Shoot metabolite changes in Arabidopsis thaliana one day after moving from high CO2 to ambient air

This comparison follows two-week-old Arabidopsis thaliana Col seedlings that were raised in 0.2% CO2 and then transferred to normal air. Shoots were harvested 2 minutes and 24 hours after the transfer and profiled by GC-TOF mass spectrometry of derivatized extracts. Leaving high CO2 activates photorespiration, the salvage pathway that recycles the 2-phosphoglycolate made when Rubisco fixes oxygen. No genotype is recorded for this line.

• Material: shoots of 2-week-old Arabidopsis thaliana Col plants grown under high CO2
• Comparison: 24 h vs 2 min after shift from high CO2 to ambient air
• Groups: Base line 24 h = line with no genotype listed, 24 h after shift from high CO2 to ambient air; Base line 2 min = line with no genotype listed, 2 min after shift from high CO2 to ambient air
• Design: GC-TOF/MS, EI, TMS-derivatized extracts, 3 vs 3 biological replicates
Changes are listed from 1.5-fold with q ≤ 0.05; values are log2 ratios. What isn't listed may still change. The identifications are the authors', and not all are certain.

Of 78 compounds tested, 3 were higher and 5 lower in “Base line 24 h” than in “Base line 2 min”.

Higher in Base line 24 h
• Glycine — +2.2, 3/3 agree, q=0.04
• Glyceric acid — +2.0, 3/3 agree, q=0.002
• Threonine — +1.1, 3/3 agree, q=0.02

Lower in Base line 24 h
• Homoserine — -1.7, 3/3 agree, q=0.02
• Phenylalanine — -1.0, 3/3 agree, q=0.04
• beta-Alanine — -0.9, 3/3 agree, q=0.02
• Fumaric acid — -0.8, 3/3 agree, q=0.02
• Aspartic acid — -0.7, 3/3 agree, q=0.02

Glycine and glyceric acid again rise most, with threonine also up, while aspartic acid, fumaric acid and homoserine fall. Glycine accumulates in the photorespiratory pathway when its mitochondrial conversion to serine cannot keep pace.